Title: Outer membrane porin F (BT_0418) in Bacteroides thetaiotaomicron [Q8AAP6]

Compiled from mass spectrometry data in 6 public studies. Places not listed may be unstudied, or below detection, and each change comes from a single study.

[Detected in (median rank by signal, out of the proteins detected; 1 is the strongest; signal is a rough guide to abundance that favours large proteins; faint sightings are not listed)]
cultured cells  #20 of 1900 (4 studies, 6 to 48)
cultured cells (Bacteroides thetaiotaomicron with Agathobacter rectalis)  #47 of 2000 (1 study)

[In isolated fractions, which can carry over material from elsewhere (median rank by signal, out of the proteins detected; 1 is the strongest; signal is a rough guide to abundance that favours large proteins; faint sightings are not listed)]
cultured cells, membranes  #6 of 3200 (1 study)
cultured cells, outer membrane vesicles  #87 of 760 (1 study)

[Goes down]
egg-white protein vs glucose as sole carbon source [Bacteroides thetaiotaomicron VPI-5482 cultures in minimal medium]: 2.1-fold (n=3)
mucin vs glucose as sole carbon source [Bacteroides thetaiotaomicron VPI-5482 cultures in minimal medium]: 2-fold (n=3)
soy protein vs glucose as sole carbon source [Bacteroides thetaiotaomicron VPI-5482 cultures in minimal medium]: 1.6-fold (n=3)
glucose-6-phosphate dehydrogenase (BT1221) deletion vs wild type [outer membrane vesicles from cultures of Bacteroides thetaiotaomicron VPI-5482]: 2.6-fold (n=5)
BT1221 (G6PDH) deletion vs wild type [whole cells of Bacteroides thetaiotaomicron VPI-5482]: 3.6-fold (n=6)
rokA (glucokinase) deletion vs wild type [whole cells of Bacteroides thetaiotaomicron VPI-5482]: 2.1-fold (n=5)
rokA deletion in ppGpp0 background vs ppGpp0 alone [whole cells of Bacteroides thetaiotaomicron VPI-5482]: 1.7-fold (n=6)